Title: Oryza sativa Os05g0350600, Os05g0350600 protein

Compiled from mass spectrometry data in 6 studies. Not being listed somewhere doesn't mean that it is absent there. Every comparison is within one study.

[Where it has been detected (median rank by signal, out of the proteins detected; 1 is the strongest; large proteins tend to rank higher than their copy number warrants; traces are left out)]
- cultured cells; #160 of 1900 (1 study)
- seedling; #560 of 4200 (1 study)
- seed; #700 of 6000 (1 study)
- shoot (Oryza sativa with Rhizoctonia solani); #620 of 4300 (1 study)
- shoot; #680 of 4300 (1 study)
- leaf; #1700 of 7500 (3 studies, 390 to 1900)

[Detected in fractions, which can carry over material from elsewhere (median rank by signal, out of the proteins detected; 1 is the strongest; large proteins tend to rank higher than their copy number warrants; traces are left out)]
- shoot, extracellular vesicles; #700 of 3900 (1 study)
- shoot, extracellular vesicles (Oryza sativa with Rhizoctonia solani); #720 of 3300 (1 study)

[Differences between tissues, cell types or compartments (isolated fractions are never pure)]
- Oryza sativa | seed vs leaf | 4-fold higher (n=3)